gpsA – Glycerol-3-phosphate dehydrogenase [NAD(P)+], Streptococcus pyogenes

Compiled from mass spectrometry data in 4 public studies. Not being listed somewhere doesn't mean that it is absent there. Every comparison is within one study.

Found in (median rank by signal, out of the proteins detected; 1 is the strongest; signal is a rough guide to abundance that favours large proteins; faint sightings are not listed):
cultured cells	#180 of 1200 (3 studies, 110 to 380)

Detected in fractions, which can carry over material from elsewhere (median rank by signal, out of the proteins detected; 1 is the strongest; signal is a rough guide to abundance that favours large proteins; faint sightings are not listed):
cultured cells, extracellular vesicles	#86 of 650 (1 study)

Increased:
Streptococcus pyogenes MGAS10870 (emm3) cultures grown in THY broth to exponential phase | clpX deletion vs wild type | 2.9x (n=3)